# Phenolic compounds in young leaves of an apple × pear intergeneric hybrid, positive-mode targeted panel

Young leaves of an apple × pear intergeneric hybrid from a germplasm collection were extracted in aqueous methanol and analysed by targeted LC-MS/MS. The positive-ion panel measures flavonols and their glycosides, and hydroquinone, which is glucosylated to arbutin by arbutin synthases found in pear, in the hybrid and in apple.

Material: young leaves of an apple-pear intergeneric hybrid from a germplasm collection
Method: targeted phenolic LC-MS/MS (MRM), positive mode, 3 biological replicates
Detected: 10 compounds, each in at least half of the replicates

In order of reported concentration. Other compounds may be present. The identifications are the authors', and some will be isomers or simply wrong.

{"rank": 1, "name": "Hydroquinone"}
{"rank": 2, "name": "Rutin"}
{"rank": 3, "name": "Kaempferol 3'-O-rutinoside"}
{"rank": 4, "name": "Isorhamnetin 3'-O-rutinoside"}
{"rank": 5, "name": "Kaempferol 3'-O-glucoside"}
{"rank": 6, "name": "Quercetin 3'-O-rhamnoside"}
{"rank": 7, "name": "Quercetin 3'-O-galactoside"}
{"rank": 8, "name": "Quercetin 3'-O-glucoside"}
{"rank": 9, "name": "Laricitrin"}
{"rank": 10, "name": "Quercetin"}

Hydroquinone and rutin lead, with kaempferol rutinoside third. Quercetin rhamnoside, an apple-type flavonol, is present at low level, and free quercetin is among the least abundant. The hydroquinone may partly derive from arbutin.